## Bacillus subtilis Probable NADH-dependent flavin oxidoreductase YqiG (yqiG)

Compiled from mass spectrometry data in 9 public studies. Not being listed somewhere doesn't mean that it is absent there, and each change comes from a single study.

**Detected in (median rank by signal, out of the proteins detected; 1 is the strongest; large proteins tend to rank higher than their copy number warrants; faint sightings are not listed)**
spores and germinating cells: no. 87 of 1500 (1 study)
spores: no. 110 of 1300 (1 study)
pellicle biofilm: no. 520 of 2500 (1 study)
cultured cells: no. 540 of 1700 (6 studies, 410 to 910)

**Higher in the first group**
3% ethanol (60 min) vs untreated [Bacillus subtilis PY79 wild-type cells]: 1.6× (n=3)
3% ethanol (60 min) vs untreated, in stressosome deletion strain [Bacillus subtilis PY79 cells with clean deletion of rsbRA-rsbS and all other stressosome components]: 1.7× (n=3)
3% ethanol (60 min) vs untreated, in rsbRA/rsbS stop-codon strain [Bacillus subtilis PY79 cells with stop codons in rsbRA and rsbS and deletion of other stressosome components]: 1.7× (n=3)
15 min at 54 °C vs before heat shock, wild type [Bacillus subtilis cultures grown in LB medium at 37 °C]: 3.2× (n=3)
30 min at 54 °C vs before heat shock, wild type [Bacillus subtilis cultures grown in LB medium at 37 °C]: 3.2× (n=3)
60 min at 54 °C vs before heat shock, wild type [Bacillus subtilis cultures grown in LB medium at 37 °C]: 2.1× (n=3)
15 min at 54 °C vs before heat shock, ymcA deletion [Bacillus subtilis cultures grown in LB medium at 37 °C]: 4.1× (n=3); this study has 2 more such comparisons